Isocitrate dehydrogenase (ZEAMMB73_Zm00001d050967) in Zea mays [A0A1D6Q462]

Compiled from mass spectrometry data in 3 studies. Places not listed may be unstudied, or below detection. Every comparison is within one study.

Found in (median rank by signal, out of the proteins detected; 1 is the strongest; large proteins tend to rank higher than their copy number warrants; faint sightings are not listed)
  leaf — no. 750 of 1700 (1 study)
  root (Zea mays with Herbaspirillum seropedicae) — no. 640 of 1000 (1 study)
  root — no. 1100 of 2100 (1 study)